Title: Pseudomonas putida Glycogen operon protein GlgX homolog (glgX)

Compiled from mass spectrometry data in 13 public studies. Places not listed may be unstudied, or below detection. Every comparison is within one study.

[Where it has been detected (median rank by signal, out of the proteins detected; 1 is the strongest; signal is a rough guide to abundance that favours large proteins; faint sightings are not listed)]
- cultured cells [#450 of 2000 (13 studies, middle half 280 to 860)]

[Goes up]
- acetate vs glucose as carbon source, in Pseudomonas putida KT2440 wild-type strain cultures: 5.9x (n=3)

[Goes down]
- gacA deletion vs parent strain, in engineered Pseudomonas putida KT2440 strain 2162 cells: 25x (n=4)
- L-malate added to D-alanine vs D-alanine alone, in engineered Pseudomonas putida KT2440 strain grown in M9 minimal medium: 13x (n=3)
- acetate-evolved clone vs parental strain, both grown in 100 mM acetate, in genome-reduced Pseudomonas putida KT2440 SEM1.4 cells grown on acetate minimal medium: 54x (n=4)
- gacA E197K and fabB L77P double mutant vs parental strain, both grown in 100 mM acetate, in genome-reduced Pseudomonas putida KT2440 SEM1.4 cells grown on acetate minimal medium: 23x (n=4)